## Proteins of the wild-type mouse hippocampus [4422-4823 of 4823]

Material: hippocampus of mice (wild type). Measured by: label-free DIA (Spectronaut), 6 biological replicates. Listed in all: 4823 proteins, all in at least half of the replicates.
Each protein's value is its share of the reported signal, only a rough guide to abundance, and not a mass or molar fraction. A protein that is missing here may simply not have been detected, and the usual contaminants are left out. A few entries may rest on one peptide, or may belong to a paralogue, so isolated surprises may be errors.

4422. Dnajb6 DnaJ homolog subfamily B member 6	1.5 ppm
4423. Atp6v0c V-type proton ATPase 16 kDa proteolipid subunit c	1.5 ppm
4424. Susd2 Sushi domain-containing protein 2	1.5 ppm, found in 5 of 6
4425. Pkn1 Serine/threonine-protein kinase N1	1.5 ppm
4426. Kif2a Kinesin-like protein KIF2A	1.4 ppm
4427. Mrpl24 Large ribosomal subunit protein uL24m	1.4 ppm
4428. Ganab Neutral alpha-glucosidase AB	1.4 ppm
4429. Fam210a Protein FAM210A	1.4 ppm
4430. Smyd3 Histone-lysine N-methyltransferase SMYD3	1.4 ppm, found in 5 of 6
4431. Sdk2 Protein sidekick-2	1.4 ppm
4432. Col16a1 Collagen alpha-1(XVI) chain	1.4 ppm
4433. Selenot Thioredoxin reductase-like selenoprotein T	1.4 ppm
4434. Prune2 Protein prune homolog 2	1.4 ppm
4435. Clvs2 Clavesin-2	1.4 ppm
4436. Rnf157/Mgrn1 E3 ubiquitin ligase Rnf157	1.4 ppm
4437. Sacs Sacsin	1.4 ppm
4438. Parg Poly(ADP-ribose) glycohydrolase	1.4 ppm
4439. Trmt6 tRNA (adenine(58)-N(1))-methyltransferase non-catalytic subunit TRM6	1.4 ppm, found in 5 of 6
4440. Pgr Progesterone receptor	1.4 ppm
4441. Pnldc1 Poly(A)-specific ribonuclease PNLDC1	1.4 ppm
4442. Decr2 Peroxisomal 2,4-dienoyl-CoA reductase [(3E)-enoyl-CoA-producing]	1.4 ppm, found in 5 of 6
4443. Gas7 Growth arrest-specific protein 7	1.4 ppm
4444. Ppp2r2b Serine/threonine-protein phosphatase 2A 55 kDa regulatory subunit B beta isoform	1.4 ppm
4445. Hapln3 Hyaluronan and proteoglycan link protein 3	1.4 ppm
4446. Efnb2 Ephrin-B2	1.4 ppm
4447. Polr1c DNA-directed RNA polymerases I and III subunit RPAC1	1.4 ppm
4448. Usp39 Ubiquitin carboxyl-terminal hydrolase 39	1.4 ppm
4449. Macf1 Microtubule-actin cross-linking factor 1, isoforms 1/2/3/4	1.4 ppm
4450. Pclo Protein piccolo	1.4 ppm
4451. Crocc Rootletin	1.4 ppm
4452. Serpina3n Serine protease inhibitor A3N	1.4 ppm, found in 5 of 6
4453. Tp53bp2 Apoptosis-stimulating of p53 protein 2	1.3 ppm, found in 5 of 6
4454. Ppil3 Peptidyl-prolyl cis-trans isomerase-like 3	1.3 ppm
4455. Selenow Selenoprotein W	1.3 ppm
4456. Smap2 Stromal membrane-associated protein 2	1.3 ppm
4457. Mrpl15 Large ribosomal subunit protein uL15m	1.3 ppm, found in 5 of 6
4458. Ddrgk1 DDRGK domain-containing protein 1	1.3 ppm
4459. Npdc1 Neural proliferation differentiation and control protein 1	1.3 ppm
4460. Palld Palladin	1.3 ppm
4461. Mrpl43 Large ribosomal subunit protein mL43	1.3 ppm
4462. Gan Gigaxonin	1.3 ppm
4463. Mzt2 Mitotic-spindle organizing protein 2	1.3 ppm, found in 5 of 6
4464. Frmd8 FERM domain-containing protein 8	1.3 ppm
4465. Enc1 Ectoderm-neural cortex protein 1	1.3 ppm
4466. Ttc3 E3 ubiquitin-protein ligase TTC3	1.3 ppm, found in 5 of 6
4467. Ipo13 Importin-13	1.3 ppm
4468. Ppp1r14b Protein phosphatase 1 regulatory subunit 14B	1.3 ppm
4469. Cert1 Ceramide transfer protein	1.3 ppm
4470. Igsf9b Protein turtle homolog B	1.3 ppm
4471. Lrrn1 Leucine-rich repeat neuronal protein 1	1.3 ppm
4472. Cstf2t Cleavage stimulation factor subunit 2 tau variant	1.3 ppm
4473. Tnpo3 Transportin-3	1.3 ppm
4474. Gtf2f1 General transcription factor IIF subunit 1	1.3 ppm
4475. Champ1 Chromosome alignment-maintaining phosphoprotein 1	1.3 ppm, found in 5 of 6
4476. Camsap1 Calmodulin-regulated spectrin-associated protein 1	1.3 ppm
4477. Pank2 Pantothenate kinase 2, mitochondrial	1.3 ppm
4478. Ydjc Carbohydrate deacetylase	1.3 ppm
4479. Fermt3 Fermitin family homolog 3	1.3 ppm
4480. Lmbrd1 Lysosomal cobalamin transport escort protein LMBD1	1.3 ppm
4481. Lpcat1 Lysophosphatidylcholine acyltransferase 1	1.3 ppm
4482. Mctp1 Multiple C2 and transmembrane domain-containing protein 1	1.3 ppm
4483. Zw10 Centromere/kinetochore protein zw10 homolog	1.3 ppm
4484. Ilkap Integrin-linked kinase-associated serine/threonine phosphatase 2C	1.2 ppm
4485. Ankrd13d Ankyrin repeat domain-containing protein 13D	1.2 ppm, found in 4 of 6
4486. Madd MAP kinase-activating death domain protein	1.2 ppm
4487. Ksr1 Kinase suppressor of Ras 1	1.2 ppm
4488. Pgc Gastricsin	1.2 ppm
4489. Pepd Xaa-Pro dipeptidase	1.2 ppm
4490. Hmbs Porphobilinogen deaminase	1.2 ppm
4491. Wsb2 WD repeat and SOCS box-containing protein 2	1.2 ppm
4492. Nbn Nibrin	1.2 ppm, found in 5 of 6
4493. Mef2d Myocyte-specific enhancer factor 2D	1.2 ppm
4494. Cacna1c Voltage-dependent L-type calcium channel subunit alpha-1C	1.2 ppm
4495. Iyd Iodotyrosine deiodinase 1	1.2 ppm
4496. Nudt8 Mitochondrial coenzyme A diphosphatase NUDT8	1.2 ppm
4497. Dop1b Protein DOP1B	1.2 ppm, found in 5 of 6
4498. Fam117b Protein FAM117B	1.2 ppm
4499. St6galnac1 Alpha-N-acetylgalactosaminide alpha-2,6-sialyltransferase 1	1.2 ppm
4500. Lpp Lipoma-preferred partner homolog	1.2 ppm
4501. Tmpo Lamina-associated polypeptide 2, isoforms beta/delta/epsilon/gamma	1.2 ppm
4502. Rell2 RELT-like protein 2	1.2 ppm
4503. Esyt1 Extended synaptotagmin-1	1.2 ppm
4504. Ifna11 Interferon alpha-11	1.2 ppm, found in 5 of 6
4505. Neo1 Neogenin	1.2 ppm
4506. Fam110b Protein FAM110B	1.2 ppm
4507. Thoc6 THO complex subunit 6 homolog	1.2 ppm
4508. Slc12a4 Solute carrier family 12 member 4	1.2 ppm
4509. Sostdc1 Sclerostin domain-containing protein 1	1.2 ppm, found in 3 of 6
4510. Abcg1 ATP-binding cassette sub-family G member 1	1.2 ppm
4511. Micall1 MICAL-like protein 1	1.2 ppm
4512. Cox20 Cytochrome c oxidase assembly protein COX20, mitochondrial	1.1 ppm
4513. Tax1bp3 Tax1-binding protein 3	1.1 ppm
4514. Irgm1 Immunity-related GTPase family M protein 1	1.1 ppm
4515. Rnf123 E3 ubiquitin-protein ligase RNF123	1.1 ppm
4516. Sec63 Translocation protein SEC63 homolog	1.1 ppm
4517. Add3 Gamma-adducin	1.1 ppm
4518. Lage3 EKC/KEOPS complex subunit Lage3	1.1 ppm
4519. Creg1 Protein CREG1	1.1 ppm
4520. Ppwd1 Peptidylprolyl isomerase domain and WD repeat-containing protein 1	1.1 ppm
4521. Usp47 Ubiquitin carboxyl-terminal hydrolase 47	1.1 ppm
4522. Tktl2 Transketolase-like protein 2	1.1 ppm
4523. Ogfod1 Prolyl 3-hydroxylase OGFOD1	1.1 ppm
4524. Adhfe1 Hydroxyacid-oxoacid transhydrogenase, mitochondrial	1.1 ppm
4525. Rps6kc1 Ribosomal protein S6 kinase delta-1	1.1 ppm, found in 4 of 6
4526. Nqo1 NAD(P)H dehydrogenase [quinone] 1	1.1 ppm
4527. Adat2 tRNA-specific adenosine deaminase 2	1.1 ppm
4528. Naa20 N-alpha-acetyltransferase 20	1.1 ppm, found in 5 of 6
4529. Strbp Spermatid perinuclear RNA-binding protein	1.1 ppm
4530. Brap BRCA1-associated protein	1.1 ppm
4531. Ndfip2 NEDD4 family-interacting protein 2	1.1 ppm
4532. Elmo3 Engulfment and cell motility protein 3	1.1 ppm
4533. Ilvbl 2-hydroxyacyl-CoA lyase 2	1.1 ppm
4534. Cyp2d11 Cytochrome P450 2D11	1.1 ppm
4535. Atp1a4 Sodium/potassium-transporting ATPase subunit alpha-4	1.1 ppm
4536. Rps6ka3 Ribosomal protein S6 kinase alpha-3	1.1 ppm
4537. Cyp2j6 Cytochrome P450 2J6	1.1 ppm
4538. Ptgr2 Prostaglandin reductase 2	1.1 ppm
4539. Thoc2 THO complex subunit 2	1.1 ppm
4540. Aqp1 Aquaporin-1	1.1 ppm, found in 5 of 6
4541. Dyrk1a Dual specificity tyrosine-phosphorylation-regulated kinase 1A	1.1 ppm
4542. Tmem87a Transmembrane protein 87A	1 ppm
4543. Sgsm2 Small G protein signaling modulator 2	1 ppm
4544. Rdh13 Retinol dehydrogenase 13	1 ppm
4545. Plekha2 Pleckstrin homology domain-containing family A member 2	1 ppm
4546. Enpp7/Enpp4 Ectonucleotide pyrophosphatase/phosphodiesterase family member 7	1 ppm
4547. Poldip3 Polymerase delta-interacting protein 3	1 ppm
4548. Exosc1 Exosome complex component CSL4	1 ppm
4549. Mark3 MAP/microtubule affinity-regulating kinase 3	1 ppm
4550. Epha6 Ephrin type-A receptor 6	1 ppm
4551. Sowaha Ankyrin repeat domain-containing protein SOWAHA	1 ppm
4552. Vwa1 von Willebrand factor A domain-containing protein 1	1 ppm
4553. Hikeshi Protein Hikeshi	1 ppm
4554. Itga7 Integrin alpha-7	1 ppm, found in 5 of 6
4555. Sntb2 Beta-2-syntrophin	1 ppm, found in 5 of 6
4556. Arhgap6 Rho GTPase-activating protein 6	1 ppm, found in 3 of 6
4557. Rbm42 RNA-binding protein 42	1 ppm
4558. Fam185a Protein FAM185A	0.99 ppm
4559. Txndc16 Thioredoxin domain-containing protein 16	0.99 ppm
4560. Enoph1 Enolase-phosphatase E1	0.99 ppm, found in 5 of 6
4561. Tspan14 Tetraspanin-14	0.98 ppm
4562. Cul9 Cullin-9	0.98 ppm
4563. Ubp1 Upstream-binding protein 1	0.97 ppm
4564. Q9CWB7 Glutaredoxin-like protein C5orf63 homolog	0.97 ppm
4565. B4gat1 Beta-1,4-glucuronyltransferase 1	0.95 ppm
4566. Scaf4 SR-related and CTD-associated factor 4	0.95 ppm, found in 5 of 6
4567. Prkcz Protein kinase C zeta type	0.95 ppm
4568. Akap9 A-kinase anchor protein 9	0.95 ppm
4569. Btf3 Transcription factor BTF3	0.94 ppm
4570. Usp38 Ubiquitin carboxyl-terminal hydrolase 38	0.94 ppm, found in 5 of 6
4571. Tom1l2 TOM1-like protein 2	0.94 ppm
4572. Eif4ebp2 Eukaryotic translation initiation factor 4E-binding protein 2	0.94 ppm
4573. Q9DAQ4 Uncharacterized protein C2orf81 homolog	0.94 ppm
4574. Hddc3 Guanosine-3',5'-bis(diphosphate) 3'-pyrophosphohydrolase MESH1	0.94 ppm
4575. Apbb1ip Amyloid beta A4 precursor protein-binding family B member 1-interacting protein	0.93 ppm
4576. Col18a1 Collagen alpha-1(XVIII) chain	0.92 ppm
4577. Pyurf Protein preY, mitochondrial	0.92 ppm, found in 5 of 6
4578. Arhgef18 Rho guanine nucleotide exchange factor 18	0.92 ppm
4579. Myo1b Unconventional myosin-Ib	0.91 ppm
4580. Rock2 Rho-associated protein kinase 2	0.91 ppm
4581. Fhit Bis(5'-adenosyl)-triphosphatase	0.91 ppm
4582. Mllt11 Protein AF1q	0.9 ppm
4583. Agbl4 Cytosolic carboxypeptidase 6	0.89 ppm
4584. Shmt1 Serine hydroxymethyltransferase, cytosolic	0.88 ppm, found in 4 of 6
4585. Hsd17b7 3-keto-steroid reductase/17-beta-hydroxysteroid dehydrogenase 7	0.88 ppm
4586. Cnot10 CCR4-NOT transcription complex subunit 10	0.88 ppm
4587. Rab6a Ras-related protein Rab-6A	0.88 ppm
4588. Mtus2 Microtubule-associated tumor suppressor candidate 2 homolog	0.88 ppm
4589. Abca2 ATP-binding cassette sub-family A member 2	0.87 ppm
4590. Gkap1 G kinase-anchoring protein 1	0.87 ppm
4591. Ablim3 Actin-binding LIM protein 3	0.86 ppm
4592. Sft2d2 Vesicle transport protein SFT2B	0.86 ppm
4593. Anxa1 Annexin A1	0.86 ppm
4594. Lrch2 Leucine-rich repeat and calponin homology domain-containing protein 2	0.85 ppm
4595. Sumo2 Small ubiquitin-related modifier 2	0.85 ppm
4596. Hmg20a High mobility group protein 20A	0.85 ppm
4597. Skic2 Superkiller complex protein 2	0.83 ppm
4598. Kng1 Kininogen-1	0.83 ppm
4599. Ttyh3 Protein tweety homolog 3	0.83 ppm
4600. Gstt3 Glutathione S-transferase theta-3	0.82 ppm
4601. Tmod3 Tropomodulin-3	0.82 ppm, found in 5 of 6
4602. Tsnaxip1 Translin-associated factor X-interacting protein 1	0.82 ppm
4603. Ckm Creatine kinase M-type	0.82 ppm, found in 4 of 6
4604. Tbl1xr1 F-box-like/WD repeat-containing protein TBL1XR1	0.82 ppm
4605. Dnah2 Dynein axonemal heavy chain 2	0.82 ppm
4606. Bcam Basal cell adhesion molecule	0.81 ppm
4607. Myo15a Unconventional myosin-XV	0.81 ppm, found in 5 of 6
4608. Zmat4 Zinc finger matrin-type protein 4	0.81 ppm
4609. Angpt2 Angiopoietin-2	0.81 ppm
4610. Slc23a2 Solute carrier family 23 member 2	0.81 ppm
4611. Spats2 Spermatogenesis-associated serine-rich protein 2	0.8 ppm
4612. Zfpl1 Zinc finger protein-like 1	0.78 ppm
4613. Atp9b Probable phospholipid-transporting ATPase IIB	0.78 ppm, found in 4 of 6
4614. Pcdhga4 Protocadherin gamma-A4	0.77 ppm
4615. Chn2 Beta-chimaerin	0.77 ppm, found in 5 of 6
4616. Nacad NAC-alpha domain-containing protein 1	0.77 ppm
4617. Q9D7E4 UPF0449 protein C19orf25 homolog	0.77 ppm, found in 5 of 6
4618. Stx2 Syntaxin-2	0.76 ppm
4619. Lipa Lysosomal acid lipase/cholesteryl ester hydrolase	0.76 ppm
4620. Ubash3b Ubiquitin-associated and SH3 domain-containing protein B	0.76 ppm
4621. Mob1a MOB kinase activator 1A	0.75 ppm
4622. Entpd3 Ectonucleoside triphosphate diphosphohydrolase 3	0.75 ppm
4623. Vasp Vasodilator-stimulated phosphoprotein	0.75 ppm
4624. Atxn3 Ataxin-3	0.75 ppm
4625. Bgn Biglycan	0.74 ppm
4626. Rbbp5 Retinoblastoma-binding protein 5	0.73 ppm, found in 5 of 6
4627. Tox/Tox3/Tox4 Thymocyte selection-associated high mobility group box protein TOX	0.73 ppm
4628. Arl6ip4 ADP-ribosylation factor-like protein 6-interacting protein 4	0.73 ppm
4629. Il1rap Interleukin-1 receptor accessory protein	0.73 ppm
4630. Tsen34 tRNA-splicing endonuclease subunit Sen34	0.72 ppm
4631. Rraga Ras-related GTP-binding protein A	0.72 ppm, found in 5 of 6
4632. Cybc1 Cytochrome b-245 chaperone 1	0.72 ppm, found in 5 of 6
4633. Exoc7 Exocyst complex component 7	0.72 ppm
4634. Sh3pxd2b/Sh3pxd2a SH3 and PX domain-containing protein 2B	0.71 ppm
4635. Podxl Podocalyxin	0.71 ppm
4636. Sbno1/Sbno2 Protein strawberry notch homolog 1	0.71 ppm
4637. Uchl5 Ubiquitin carboxyl-terminal hydrolase isozyme L5	0.7 ppm
4638. Twf2 Twinfilin-2	0.7 ppm, found in 4 of 6
4639. Dhx36 ATP-dependent DNA/RNA helicase DHX36	0.69 ppm
4640. Csmd3 CUB and sushi domain-containing protein 3	0.69 ppm
4641. Prox1 Prospero homeobox protein 1	0.69 ppm, found in 5 of 6
4642. Sybu Syntabulin	0.69 ppm
4643. Haus3 HAUS augmin-like complex subunit 3	0.69 ppm
4644. Irf3 Interferon regulatory factor 3	0.68 ppm
4645. Rpia Ribose-5-phosphate isomerase	0.68 ppm, found in 5 of 6
4646. Zbtb20 Zinc finger and BTB domain-containing protein 20	0.68 ppm
4647. Trappc13 Trafficking protein particle complex subunit 13	0.68 ppm
4648. Cit Citron Rho-interacting kinase	0.68 ppm, found in 4 of 6
4649. Tpmt Thiopurine S-methyltransferase	0.67 ppm
4650. Pi4kb Phosphatidylinositol 4-kinase beta	0.67 ppm
4651. Trpc4 Short transient receptor potential channel 4	0.66 ppm
4652. Cog5 Conserved oligomeric Golgi complex subunit 5	0.66 ppm
4653. Kank2 KN motif and ankyrin repeat domain-containing protein 2	0.66 ppm
4654. Jam3 Junctional adhesion molecule C	0.66 ppm
4655. Slc20a2 Sodium-dependent phosphate transporter 2	0.65 ppm
4656. Gopc Golgi-associated PDZ and coiled-coil motif-containing protein	0.65 ppm
4657. Cog7 Conserved oligomeric Golgi complex subunit 7	0.65 ppm
4658. Ppih Peptidyl-prolyl cis-trans isomerase H	0.65 ppm
4659. Mlip Muscular LMNA-interacting protein	0.64 ppm
4660. Tnk2 Activated CDC42 kinase 1	0.64 ppm
4661. Sema4f Semaphorin-4F	0.64 ppm
4662. Rragc Ras-related GTP-binding protein C	0.62 ppm
4663. Tep1 Telomerase protein component 1	0.62 ppm
4664. Fto Alpha-ketoglutarate-dependent dioxygenase FTO	0.62 ppm
4665. Ptprr Receptor-type tyrosine-protein phosphatase R	0.62 ppm
4666. Cnnm2 Metal transporter CNNM2	0.62 ppm
4667. Dglucy D-glutamate cyclase, mitochondrial	0.61 ppm
4668. Tex264 Testis-expressed protein 264 homolog	0.6 ppm
4669. Clcn3 H(+)/Cl(-) exchange transporter 3	0.6 ppm
4670. Adamts12 A disintegrin and metalloproteinase with thrombospondin motifs 12	0.59 ppm
4671. Eif4g2 Eukaryotic translation initiation factor 4 gamma 2	0.59 ppm, found in 5 of 6
4672. Plin4 Perilipin-4	0.59 ppm
4673. Dlgap2 Disks large-associated protein 2	0.59 ppm
4674. Arhgef4 Rho guanine nucleotide exchange factor 4	0.59 ppm
4675. Reln Reelin	0.59 ppm
4676. Tcf4 Transcription factor 4	0.58 ppm
4677. Fam171b Protein FAM171B	0.58 ppm
4678. Aif1l Allograft inflammatory factor 1-like	0.57 ppm, found in 5 of 6
4679. Ip6k1 Inositol hexakisphosphate kinase 1	0.57 ppm, found in 5 of 6
4680. Hivep2 Transcription factor HIVEP2	0.57 ppm
4681. Abca6/Abca9 ATP-binding cassette sub-family A member 6	0.56 ppm, found in 4 of 6
4682. Nhp2 H/ACA ribonucleoprotein complex subunit 2	0.56 ppm
4683. Dcaf11 DDB1- and CUL4-associated factor 11	0.56 ppm
4684. Edil3 EGF-like repeat and discoidin I-like domain-containing protein 3	0.56 ppm, found in 5 of 6
4685. Slc39a7 Zinc transporter SLC39A7	0.56 ppm
4686. Smg6 Telomerase-binding protein EST1A	0.56 ppm
4687. Bod1 Biorientation of chromosomes in cell division protein 1	0.56 ppm, found in 5 of 6
4688. Rcvrn Recoverin	0.56 ppm
4689. Mrfap1 MORF4 family-associated protein 1	0.54 ppm
4690. Mrpl16 Large ribosomal subunit protein uL16m	0.54 ppm, found in 4 of 6
4691. Cdc23 Cell division cycle protein 23 homolog	0.53 ppm, found in 5 of 6
4692. Coil Coilin	0.53 ppm
4693. Fhip1b FHF complex subunit HOOK-interacting protein 1B	0.52 ppm
4694. Fam120b Constitutive coactivator of peroxisome proliferator-activated receptor gamma	0.52 ppm
4695. Prkab2 5'-AMP-activated protein kinase subunit beta-2	0.51 ppm
4696. Akap8 A-kinase anchor protein 8	0.51 ppm
4697. Sympk Symplekin	0.5 ppm, found in 4 of 6
4698. Tns2 Tensin-2	0.5 ppm
4699. Frmpd4 FERM and PDZ domain-containing protein 4	0.49 ppm
4700. Cds1 Phosphatidate cytidylyltransferase 1	0.49 ppm
4701. Eml6 Echinoderm microtubule-associated protein-like 6	0.49 ppm
4702. Ccdc154 Coiled-coil domain-containing protein 154	0.49 ppm
4703. Skt Sickle tail protein	0.49 ppm
4704. Usp12 Ubiquitin carboxyl-terminal hydrolase 12	0.49 ppm
4705. Prmt1 Protein arginine N-methyltransferase 1	0.48 ppm
4706. Hp Haptoglobin	0.48 ppm, found in 3 of 6
4707. Carmil1 F-actin-uncapping protein LRRC16A	0.48 ppm
4708. Nrip2 Nuclear receptor-interacting protein 2	0.47 ppm
4709. Bcl2l1 Bcl-2-like protein 1	0.47 ppm, found in 5 of 6
4710. Ano8 Anoctamin-8	0.46 ppm
4711. Epg5 Ectopic P granules protein 5 homolog	0.46 ppm, found in 5 of 6
4712. Shisa9 Protein shisa-9	0.46 ppm, found in 5 of 6
4713. Ralb Ras-related protein Ral-B	0.46 ppm
4714. Cdh4 Cadherin-4	0.46 ppm, found in 5 of 6
4715. Sec24a Protein transport protein Sec24A	0.45 ppm
4716. Ptp4a1 Protein tyrosine phosphatase type IVA 1	0.45 ppm
4717. Prmt3 Protein arginine N-methyltransferase 3	0.45 ppm
4718. Gna12 Guanine nucleotide-binding protein subunit alpha-12	0.45 ppm, found in 5 of 6
4719. Arpp21 cAMP-regulated phosphoprotein 21	0.44 ppm
4720. Rrp12 RRP12-like protein	0.44 ppm
4721. Phactr4 Phosphatase and actin regulator 4	0.44 ppm
4722. Tmem229a Transmembrane protein 229A	0.44 ppm
4723. Sez6l2 Seizure 6-like protein 2	0.43 ppm
4724. Snx29 Sorting nexin-29	0.43 ppm
4725. Dync2i2 Cytoplasmic dynein 2 intermediate chain 2	0.42 ppm
4726. Frmd4a/Frmd4b FERM domain-containing protein 4A	0.42 ppm, found in 5 of 6
4727. Msto1 Protein misato homolog 1	0.42 ppm
4728. Wdr6 tRNA (34-2'-O)-methyltransferase regulator WDR6	0.41 ppm, found in 5 of 6
4729. Mrpl14 Large ribosomal subunit protein uL14m	0.41 ppm
4730. Tmem186 Transmembrane protein 186	0.41 ppm, found in 5 of 6
4731. Trip12 E3 ubiquitin-protein ligase TRIP12	0.41 ppm
4732. Nufip2 FMR1-interacting protein NUFIP2	0.4 ppm
4733. Hk1 Hexokinase-1	0.4 ppm
4734. Atl2 Atlastin-2	0.4 ppm
4735. Rasgrp2 RAS guanyl-releasing protein 2	0.4 ppm, found in 5 of 6
4736. Dennd4c DENN domain-containing protein 4C	0.39 ppm
4737. Lrrc8b Volume-regulated anion channel subunit LRRC8B	0.39 ppm
4738. Vstm2a V-set and transmembrane domain-containing protein 2A	0.39 ppm, found in 4 of 6
4739. Abl1 Tyrosine-protein kinase ABL1	0.39 ppm, found in 5 of 6
4740. Bud31 Protein BUD31 homolog	0.39 ppm
4741. Cldn10 Claudin-10	0.38 ppm, found in 3 of 6
4742. Q5EBG8 Uncharacterized protein C1orf50 homolog	0.38 ppm, found in 5 of 6
4743. Colgalt1 Procollagen galactosyltransferase 1	0.37 ppm
4744. Opa1 Dynamin-like GTPase OPA1, mitochondrial	0.37 ppm
4745. Cd47 Leukocyte surface antigen CD47	0.36 ppm
4746. Xpo6 Exportin-6	0.36 ppm
4747. Slitrk3 SLIT and NTRK-like protein 3	0.36 ppm, found in 3 of 6
4748. Clmp CXADR-like membrane protein	0.35 ppm
4749. Tnrc6b Trinucleotide repeat-containing gene 6B protein	0.35 ppm, found in 3 of 6
4750. Srek1 Splicing regulatory glutamine/lysine-rich protein 1	0.35 ppm
4751. Ssbp2 Single-stranded DNA-binding protein 2	0.35 ppm
4752. Sod3 Extracellular superoxide dismutase [Cu-Zn]	0.34 ppm, found in 5 of 6
4753. Septin9 Septin-9	0.34 ppm, found in 5 of 6
4754. Lrriq4 Leucine-rich repeat and IQ domain-containing protein 4	0.34 ppm, found in 4 of 6
4755. Gabpa GA-binding protein alpha chain	0.33 ppm
4756. Hspa14 Heat shock 70 kDa protein 14	0.33 ppm, found in 3 of 6
4757. Ca5b Carbonic anhydrase 5B, mitochondrial	0.32 ppm, found in 4 of 6
4758. Tspan31 Tetraspanin-31	0.32 ppm
4759. Kif21b Kinesin-like protein KIF21B	0.32 ppm, found in 4 of 6
4760. Lyst Lysosomal-trafficking regulator	0.32 ppm
4761. Dact3 Dapper homolog 3	0.32 ppm, found in 5 of 6
4762. Q8K207 Uncharacterized protein C1orf21 homolog	0.32 ppm
4763. Tat Tyrosine aminotransferase	0.31 ppm, found in 4 of 6
4764. Dlg2 Disks large homolog 2	0.31 ppm, found in 5 of 6
4765. Pikfyve 1-phosphatidylinositol 3-phosphate 5-kinase	0.31 ppm
4766. Hecw1 E3 ubiquitin-protein ligase HECW1	0.3 ppm
4767. Smarcad1 SWI/SNF-related matrix-associated actin-dependent regulator of chromatin subfamily A containing DEAD/H box 1	0.3 ppm
4768. Pnkd Probable thioesterase PNKD	0.3 ppm
4769. Grb14 Growth factor receptor-bound protein 14	0.29 ppm, found in 5 of 6
4770. Slc36a2 Proton-coupled amino acid transporter 2	0.29 ppm, found in 4 of 6
4771. N4bp3 NEDD4-binding protein 3	0.27 ppm
4772. Arid1a AT-rich interactive domain-containing protein 1A	0.27 ppm, found in 4 of 6
4773. Ncbp3 Nuclear cap-binding protein subunit 3	0.26 ppm
4774. Rab29 Ras-related protein Rab-7L1	0.26 ppm, found in 4 of 6
4775. Znfx1 NFX1-type zinc finger-containing protein 1	0.26 ppm, found in 5 of 6
4776. Cavin2 Caveolae-associated protein 2	0.26 ppm
4777. Cda Cytidine deaminase	0.25 ppm, found in 5 of 6
4778. Glipr2 Golgi-associated plant pathogenesis-related protein 1	0.25 ppm, found in 3 of 6
4779. Manba Beta-mannosidase	0.24 ppm, found in 4 of 6
4780. Bud13 BUD13 homolog	0.24 ppm, found in 5 of 6
4781. Chmp7 Charged multivesicular body protein 7	0.24 ppm, found in 5 of 6
4782. Top3b DNA topoisomerase 3-beta-1	0.24 ppm, found in 4 of 6
4783. Hmgn1 Non-histone chromosomal protein HMG-14	0.23 ppm
4784. Lpl Lipoprotein lipase	0.22 ppm, found in 4 of 6
4785. Cul7 Cullin-7	0.22 ppm, found in 5 of 6
4786. Terf2 Telomeric repeat-binding factor 2	0.22 ppm
4787. Akr1c21 Aldo-keto reductase family 1 member C21	0.22 ppm, found in 3 of 6
4788. Ahi1 Jouberin	0.22 ppm, found in 5 of 6
4789. Gal3st3 Galactose-3-O-sulfotransferase 3	0.22 ppm
4790. Ap4s1 AP-4 complex subunit sigma-1	0.22 ppm
4791. Wwox WW domain-containing oxidoreductase	0.2 ppm, found in 4 of 6
4792. Tle5 TLE family member 5	0.2 ppm
4793. Brinp2 BMP/retinoic acid-inducible neural-specific protein 2	0.2 ppm, found in 3 of 6
4794. Tma7 Translation machinery-associated protein 7	0.2 ppm, found in 5 of 6
4795. Kcnd3 A-type voltage-gated potassium channel KCND3	0.2 ppm
4796. Mdk Midkine	0.19 ppm
4797. Map4k4 Mitogen-activated protein kinase kinase kinase kinase 4	0.18 ppm
4798. H3-5/H3-3a Histone H3.3C	0.18 ppm
4799. Stx18 Syntaxin-18	0.18 ppm, found in 4 of 6
4800. Alg11 GDP-Man:Man(3)GlcNAc(2)-PP-Dol alpha-1,2-mannosyltransferase	0.18 ppm, found in 5 of 6
4801. Pllp Plasmolipin	0.17 ppm
4802. Airim AFG2-interacting ribosome maturation factor	0.15 ppm
4803. Rap1gap Rap1 GTPase-activating protein 1	0.15 ppm
4804. Kcnc2 Voltage-gated potassium channel KCNC2	0.15 ppm, found in 4 of 6
4805. Zc3hc1 Zinc finger C3HC-type protein 1	0.15 ppm
4806. Pik3ca Phosphatidylinositol 4,5-bisphosphate 3-kinase catalytic subunit alpha isoform	0.14 ppm
4807. Abi1 Abl interactor 1	0.14 ppm
4808. Hmgn2 Non-histone chromosomal protein HMG-17	0.14 ppm
4809. Guca1b Guanylyl cyclase-activating protein 2	0.13 ppm
4810. Apc Adenomatous polyposis coli protein	0.12 ppm
4811. Cacul1 CDK2-associated and cullin domain-containing protein 1	0.11 ppm, found in 4 of 6
4812. Ganc Neutral alpha-glucosidase C	0.11 ppm, found in 4 of 6
4813. Kif19 Kinesin-like protein KIF19	0.1 ppm, found in 3 of 6
4814. Isoc2b Isochorismatase domain-containing protein 2B	0.092 ppm, found in 3 of 6
4815. Tpgs1 Tubulin polyglutamylase complex subunit 1	0.089 ppm, found in 3 of 6
4816. Csnk1a1 Casein kinase I isoform alpha	0.083 ppm
4817. Rnf25 E3 ubiquitin-protein ligase RNF25	0.078 ppm
4818. Slc33a1 Acetyl-coenzyme A transporter 1	0.076 ppm
4819. Noct Nocturnin	0.068 ppm, found in 3 of 6
4820. Cdk9 Cyclin-dependent kinase 9	0.063 ppm, found in 5 of 6
4821. Usp7 Ubiquitin carboxyl-terminal hydrolase 7	0.026 ppm
4822. Larp7 La-related protein 7	0.013 ppm, found in 4 of 6
4823. Usp9y Ubiquitin carboxyl-terminal hydrolase 9Y	0.000011 ppm, found in 3 of 6